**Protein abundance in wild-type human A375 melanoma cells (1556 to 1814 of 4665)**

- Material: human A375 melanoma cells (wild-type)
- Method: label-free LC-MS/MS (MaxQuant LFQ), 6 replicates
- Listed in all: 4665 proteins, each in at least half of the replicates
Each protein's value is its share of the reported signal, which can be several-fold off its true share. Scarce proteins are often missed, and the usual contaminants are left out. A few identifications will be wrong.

Bystin (BYSL): 92 ppm; DNA mismatch repair protein Msh6 (MSH6): 91 ppm; Estradiol 17-beta-dehydrogenase 11 (HSD17B11): 91 ppm; Triokinase/FMN cyclase (TKFC): 91 ppm; Small ribosomal subunit protein mS34 (MRPS34): 91 ppm; Myeloid-associated differentiation marker (MYADM): 91 ppm; Protein RRP5 homolog (PDCD11): 91 ppm; Methylosome protein WDR77 (WDR77): 91 ppm; Calponin-2 (CNN2): 91 ppm; Elongation factor Ts, mitochondrial (TSFM): 91 ppm.
Polymerase delta-interacting protein 3 (POLDIP3): 91 ppm; ATP-dependent RNA helicase DHX30 (DHX30): 91 ppm; Septin-6 (SEPTIN6): 91 ppm; EH domain-containing protein 4 (EHD4): 91 ppm; Sigma non-opioid intracellular receptor 1 (SIGMAR1): 90 ppm; Methylcrotonoyl-CoA carboxylase beta chain, mitochondrial (MCCC2): 90 ppm; Eukaryotic initiation factor 4A-II (EIF4A2): 90 ppm; Small ribosomal subunit protein uS17m (MRPS17): 90 ppm; Pirin (PIR): 90 ppm; LRP chaperone MESD (MESD): 90 ppm.
Tetratricopeptide repeat protein 1 (TTC1): 90 ppm; Insulin-degrading enzyme (IDE): 90 ppm; WD repeat-containing protein 5 (WDR5): 90 ppm; YTH domain-containing family protein 2 (YTHDF2): 90 ppm; Beta-catenin-like protein 1 (CTNNBL1): 90 ppm; Protein MAK16 homolog (MAK16): 90 ppm; Replication factor C subunit 4 (RFC4): 90 ppm; Gem-associated protein 5 (GEMIN5): 90 ppm; Proteasome assembly chaperone 2 (PSMG2): 90 ppm; Nuclear pore complex protein Nup107 (NUP107): 90 ppm.
Heme oxygenase 2 (HMOX2): 90 ppm; Large ribosomal subunit protein uL16m (MRPL16): 90 ppm; 3-ketoacyl-CoA thiolase, mitochondrial (ACAA2): 90 ppm; Mitochondrial-processing peptidase subunit alpha (PMPCA): 90 ppm; Importin subunit alpha-7 (KPNA6): 89 ppm; Probable ATP-dependent RNA helicase DDX20 (DDX20): 89 ppm; Spartin (SPART): 89 ppm; Oxysterol-binding protein-related protein 1 (OSBPL1A): 89 ppm; Nucleoporin Nup43 (NUP43): 89 ppm; NADH dehydrogenase [ubiquinone] 1 alpha subcomplex subunit 12 (NDUFA12): 89 ppm.
Programmed cell death protein 5 (PDCD5): 89 ppm; PHD finger protein 6 (PHF6): 89 ppm; 5'-AMP-activated protein kinase subunit gamma-1 (PRKAG1): 89 ppm; UV excision repair protein RAD23 homolog A (RAD23A): 89 ppm; Ras GTPase-activating protein-binding protein 2 (G3BP2): 89 ppm; Cytoplasmic aconitate hydratase (ACO1): 89 ppm; Calcineurin B homologous protein 1 (CHP1): 88 ppm; DNA polymerase delta subunit 2 (POLD2): 88 ppm; Spliceosome associated factor 3, U4/U6 recycling protein (SART3): 88 ppm; General transcription factor IIF subunit 1 (GTF2F1): 88 ppm.
F-box-like/WD repeat-containing protein TBL1XR1 (TBL1XR1): 88 ppm; Constitutive coactivator of PPAR-gamma-like protein 1 (FAM120A): 88 ppm; Amidophosphoribosyltransferase (PPAT): 88 ppm; Polymerase delta-interacting protein 2 (POLDIP2): 88 ppm; Centromere/kinetochore protein zw10 homolog (ZW10): 88 ppm; Enolase-phosphatase E1 (ENOPH1): 88 ppm; Nuclear autoantigen Sp-100 (SP100): 88 ppm, found in 5 of 6; Methionine aminopeptidase 2 (METAP2): 88 ppm; Probable ATP-dependent RNA helicase DDX52 (DDX52): 88 ppm; Glutathione S-transferase Mu 3 (GSTM3): 88 ppm.
Acyl-protein thioesterase 1 (LYPLA1): 87 ppm; Gamma-glutamylcyclotransferase (GGCT): 87 ppm; N-acetylglucosamine-6-sulfatase (GNS): 87 ppm; Ribosome biogenesis protein BOP1 (BOP1): 87 ppm; NSFL1 cofactor p47 (NSFL1C): 87 ppm; Large ribosomal subunit protein mL37 (MRPL37): 87 ppm; Retinol dehydrogenase 11 (RDH11): 87 ppm; TBC1 domain family member 15 (TBC1D15): 87 ppm; Heterogeneous nuclear ribonucleoprotein L-like (HNRNPLL): 87 ppm; Protein transport protein Sec24C (SEC24C): 87 ppm.
Hexokinase-2 (HK2): 87 ppm; Nucleolar protein 16 (NOP16): 87 ppm; 3-hydroxyisobutyryl-CoA hydrolase, mitochondrial (HIBCH): 87 ppm; Sorting and assembly machinery component 50 homolog (SAMM50): 87 ppm; Poly(A) polymerase alpha (PAPOLA): 87 ppm; Ribosome biogenesis protein BMS1 homolog (BMS1): 87 ppm; Thymidylate synthase (TYMS): 86 ppm; Programmed cell death protein 10 (PDCD10): 86 ppm; Polypeptide N-acetylgalactosaminyltransferase 2 (GALNT2): 86 ppm; Tubulin beta-4A chain (TUBB4A): 86 ppm, found in 5 of 6.
Zinc phosphodiesterase ELAC protein 2 (ELAC2): 86 ppm; Aspartyl aminopeptidase (DNPEP): 86 ppm; Selenide, water dikinase 1 (SEPHS1): 86 ppm; Ubiquitin recognition factor in ER-associated degradation protein 1 (UFD1): 86 ppm; SWI/SNF complex subunit SMARCC2 (SMARCC2): 86 ppm; Synemin (SYNM): 86 ppm; RNA-binding protein FXR2 (FXR2): 86 ppm; Tripeptidyl-peptidase 1 (TPP1): 86 ppm; Oligoribonuclease, mitochondrial (REXO2): 86 ppm; Prolyl 3-hydroxylase 1 (P3H1): 86 ppm.
Serine hydroxymethyltransferase, cytosolic (SHMT1): 85 ppm; Nuclear receptor-binding protein (NRBP1): 85 ppm; Vacuolar protein sorting-associated protein VTA1 homolog (VTA1): 85 ppm; CUGBP Elav-like family member 1 (CELF1): 85 ppm; V-type proton ATPase subunit B, brain isoform (ATP6V1B2): 85 ppm; Protein LSM12 (LSM12): 85 ppm; CAAX prenyl protease 1 homolog (ZMPSTE24): 85 ppm; Ubiquitin-like domain-containing CTD phosphatase 1 (UBLCP1): 85 ppm; Protein kinase C and casein kinase substrate in neurons protein 3 (PACSIN3): 85 ppm; Cancer-related nucleoside-triphosphatase (NTPCR): 85 ppm.
Charged multivesicular body protein 2a (CHMP2A): 85 ppm; Proteasome assembly chaperone 3 (PSMG3): 85 ppm; Translation machinery-associated protein 16 (TMA16): 85 ppm; Catenin beta-1 (CTNNB1): 85 ppm; Tyrosine--tRNA ligase, mitochondrial (YARS2): 85 ppm; Ubiquitin-like modifier-activating enzyme 5 (UBA5): 84 ppm; Nucleolar complex protein 4 homolog (NOC4L): 84 ppm; Protein PRRC1 (PRRC1): 84 ppm; U3 small nucleolar ribonucleoprotein protein IMP3 (IMP3): 84 ppm; Periodic tryptophan protein 1 homolog (PWP1): 84 ppm.
Splicing factor 3B subunit 6 (SF3B6): 84 ppm; Crk-like protein (CRKL): 84 ppm; Protein PBDC1 (PBDC1): 84 ppm; Ras-related protein Rab-21 (RAB21): 84 ppm; Unconventional myosin-Ib (MYO1B): 84 ppm; Large ribosomal subunit protein bL20m (MRPL20): 84 ppm; Nuclear pore complex protein Nup160 (NUP160): 84 ppm; Adipose-secreted signaling protein (ADISSP): 84 ppm; OCIA domain-containing protein 1 (OCIAD1): 84 ppm; Hepatoma-derived growth factor-related protein 2 (HDGFL2): 84 ppm.
Bifunctional UDP-N-acetylglucosamine 2-epimerase/N-acetylmannosamine kinase (GNE): 84 ppm; Small ribosomal subunit protein mS22 (MRPS22): 84 ppm; WW domain-binding protein 11 (WBP11): 84 ppm; Leucine-rich repeat flightless-interacting protein 1 (LRRFIP1): 84 ppm; U1 small nuclear ribonucleoprotein C (SNRPC): 84 ppm; RNA-binding protein 10 (RBM10): 84 ppm; Cullin-4A (CUL4A): 83 ppm; 7-dehydrocholesterol reductase (DHCR7): 83 ppm; Dimethyladenosine transferase 1, mitochondrial (TFB1M): 83 ppm; Protein HEXIM1 (HEXIM1): 83 ppm.
Proliferation marker protein Ki-67 (MKI67): 83 ppm; HEAT repeat-containing protein 1 (HEATR1): 83 ppm; Deaminated glutathione amidase (NIT1): 83 ppm; Cleavage and polyadenylation specificity factor subunit 3 (CPSF3): 83 ppm; NADH dehydrogenase [ubiquinone] 1 beta subcomplex subunit 9 (NDUFB9): 83 ppm; SNW domain-containing protein 1 (SNW1): 82 ppm; Dynein axonemal heavy chain 5 (DNAH5): 82 ppm, found in 5 of 6; Protein transport protein Sec61 subunit gamma (SEC61G): 82 ppm; Phosphoenolpyruvate carboxykinase [GTP], mitochondrial (PCK2): 82 ppm; 2-hydroxyacyl-CoA lyase 2 (ILVBL): 82 ppm.
Dual specificity calcium/calmodulin-dependent 3',5'-cyclic nucleotide phosphodiesterase 1C (PDE1C): 82 ppm; Secretory carrier-associated membrane protein 1 (SCAMP1): 82 ppm; ATP-dependent RNA helicase DHX29 (DHX29): 82 ppm; WD repeat-containing protein 82 (WDR82): 82 ppm; Glutamate--cysteine ligase regulatory subunit (GCLM): 82 ppm; NADPH:adrenodoxin oxidoreductase, mitochondrial (FDXR): 82 ppm; Tyrosine-protein kinase CSK (CSK): 82 ppm; Protein Red (IK): 82 ppm; Spliceosome-associated protein CWC27 homolog (CWC27): 82 ppm; Cystathionine beta-synthase (CBS): 81 ppm.
Protein TASOR (TASOR): 81 ppm; U6 snRNA-associated Sm-like protein LSm8 (LSM8): 81 ppm; Nucleolar protein 14 (NOP14): 81 ppm; FAS-associated factor 1 (FAF1): 81 ppm; Nuclear pore complex protein Nup85 (NUP85): 81 ppm; DnaJ homolog subfamily B member 11 (DNAJB11): 81 ppm; CD276 antigen (CD276): 81 ppm; Protein CLEC16A (CLEC16A): 81 ppm, found in 3 of 6; U3 small nucleolar RNA-interacting protein 2 (RRP9): 81 ppm; COP9 signalosome complex subunit 3 (COPS3): 81 ppm.
Heat shock 70 kDa protein 14 (HSPA14): 81 ppm; 18S rRNA (guanine-N(7))-methyltransferase (BUD23): 80 ppm; Thymosin beta-10 (TMSB10): 80 ppm, found in 5 of 6; Catechol O-methyltransferase (COMT): 80 ppm; Adenosine 5'-monophosphoramidase HINT2 (HINT2): 80 ppm; Tumor susceptibility gene 101 protein (TSG101): 80 ppm; Transformer-2 protein homolog alpha (TRA2A): 80 ppm; Cullin-3 (CUL3): 80 ppm; Proto-oncogene tyrosine-protein kinase Src (SRC): 80 ppm; NADH dehydrogenase [ubiquinone] iron-sulfur protein 6, mitochondrial (NDUFS6): 80 ppm.
2,4-dienoyl-CoA reductase [(3E)-enoyl-CoA-producing], mitochondrial (DECR1): 80 ppm; AP-3 complex subunit mu-1 (AP3M1): 80 ppm; Melanoma-associated antigen D2 (MAGED2): 80 ppm; ADP-ribosylation factor GTPase-activating protein 2 (ARFGAP2): 79 ppm; Protein phosphatase 1 regulatory subunit 12A (PPP1R12A): 79 ppm; Dimethyladenosine transferase (DIMT1): 79 ppm; Ragulator complex protein LAMTOR3 (LAMTOR3): 79 ppm; Syntenin-1 (SDCBP): 79 ppm; Tuberin (TSC2): 79 ppm; COP9 signalosome complex subunit 4 (COPS4): 79 ppm.
RNA polymerase II-associated protein 3 (RPAP3): 79 ppm; GPI-anchor transamidase component PIGS (PIGS): 79 ppm; Actin-related protein 2/3 complex subunit 1A (ARPC1A): 79 ppm; RNA-binding protein 28 (RBM28): 79 ppm; Probable ATP-dependent RNA helicase DDX23 (DDX23): 79 ppm; Thioredoxin domain-containing protein 9 (TXNDC9): 79 ppm; Ubiquitin-fold modifier-conjugating enzyme 1 (UFC1): 79 ppm; Ephrin type-A receptor 2 (EPHA2): 79 ppm; Calcium-binding protein 39 (CAB39): 79 ppm; Receptor expression-enhancing protein 5 (REEP5): 79 ppm.
WD repeat-containing protein 43 (WDR43): 79 ppm; Nuclear pore complex protein Nup214 (NUP214): 78 ppm; Transcriptional regulator QRICH1 (QRICH1): 78 ppm; Small ribosomal subunit protein mS29 (DAP3): 78 ppm; Protein LRATD2 (LRATD2): 78 ppm; tRNA methyltransferase 10 homolog C (TRMT10C): 78 ppm; Early endosome antigen 1 (EEA1): 78 ppm; Nuclear pore complex protein Nup205 (NUP205): 78 ppm; Interferon-induced transmembrane protein 3 (IFITM3): 78 ppm, found in 5 of 6; Glycogenin-1 (GYG1): 78 ppm.
Atlastin-3 (ATL3): 78 ppm; Glucosamine 6-phosphate N-acetyltransferase (GNPNAT1): 78 ppm; Alpha-taxilin (TXLNA): 78 ppm; Presequence protease, mitochondrial (PITRM1): 78 ppm; Dehydrogenase/reductase SDR family member 7 (DHRS7): 77 ppm; GTPase HRas (HRAS): 77 ppm; N-acylneuraminate cytidylyltransferase (CMAS): 77 ppm; DNA-directed RNA polymerase II subunit RPB2 (POLR2B): 77 ppm; Ribonucleases P/MRP protein subunit POP1 (POP1): 77 ppm; Prefoldin subunit 3 (VBP1): 77 ppm.
Phosphatidylinositol-3-phosphatase SAC1 (SACM1L): 77 ppm; PRA1 family protein 2 (PRAF2): 77 ppm; Acyl-coenzyme A thioesterase 9, mitochondrial (ACOT9): 77 ppm; Mitochondrial import inner membrane translocase subunit Tim17-B (TIMM17B): 77 ppm, found in 5 of 6; Kinesin-like protein KIF2A (KIF2A): 77 ppm; Protein kinase C and casein kinase substrate in neurons protein 2 (PACSIN2): 77 ppm; Dihydrofolate reductase (DHFR): 77 ppm; Protein flightless-1 homolog (FLII): 76 ppm; THO complex subunit 6 (THOC6): 76 ppm; Outer mitochondrial transmembrane helix translocase (ATAD1): 76 ppm.
Alpha-soluble NSF attachment protein (NAPA): 76 ppm; Adapter molecule crk (CRK): 76 ppm; Mitochondrial inner membrane protein OXA1L (OXA1L): 76 ppm; Calcium homeostasis endoplasmic reticulum protein (CHERP): 76 ppm; Nestin (NES): 76 ppm; Formin-like protein 2 (FMNL2): 76 ppm; NADPH--cytochrome P450 reductase (POR): 76 ppm; Ribonucleoside-diphosphate reductase subunit M2 (RRM2): 76 ppm; ADP-ribosylhydrolase ARH3 (ADPRS): 76 ppm; Selenocysteine lyase (SCLY): 76 ppm.
Cytochrome c oxidase subunit 5B, mitochondrial (COX5B): 76 ppm; Alpha-adducin (ADD1): 76 ppm; Nucleoporin p54 (NUP54): 76 ppm; G-rich sequence factor 1 (GRSF1): 75 ppm; Unconventional myosin-XVIIIa (MYO18A): 75 ppm; Omega-amidase NIT2 (NIT2): 75 ppm; Cleavage and polyadenylation specificity factor subunit 7 (CPSF7): 75 ppm; Cleavage stimulation factor subunit 2 (CSTF2): 75 ppm; THO complex subunit 3 (THOC3): 75 ppm; Transcription elongation factor SPT5 (SUPT5H): 75 ppm.
Mitochondrial Rho GTPase 2 (RHOT2): 75 ppm; Inactive C-alpha-formylglycine-generating enzyme 2 (SUMF2): 75 ppm; ATP-dependent clpX-like chaperone, mitochondrial (CLPX): 75 ppm; Zyxin (ZYX): 75 ppm; Negative elongation factor B (NELFB): 75 ppm; HBS1-like protein (HBS1L): 75 ppm; Inactive tyrosine-protein kinase 7 (PTK7): 75 ppm; BRI3-binding protein (BRI3BP): 75 ppm; Vesicle-associated membrane protein 3 (VAMP3/VAMP2): 75 ppm; Vacuole membrane protein 1 (VMP1): 75 ppm, found in 5 of 6.
Transportin-3 (TNPO3): 75 ppm; SEC23-interacting protein (SEC23IP): 75 ppm; Very long chain fatty acid elongase 5 (ELOVL5): 75 ppm, found in 5 of 6; Transmembrane 9 superfamily member 4 (TM9SF4): 75 ppm; Sterol-4-alpha-carboxylate 3-dehydrogenase, decarboxylating (NSDHL): 75 ppm; Pyridoxine-5'-phosphate oxidase (PNPO): 74 ppm; DnaJ homolog subfamily A member 3, mitochondrial (DNAJA3): 74 ppm; Carboxymethylenebutenolidase homolog (CMBL): 74 ppm; CDGSH iron-sulfur domain-containing protein 2 (CISD2): 74 ppm.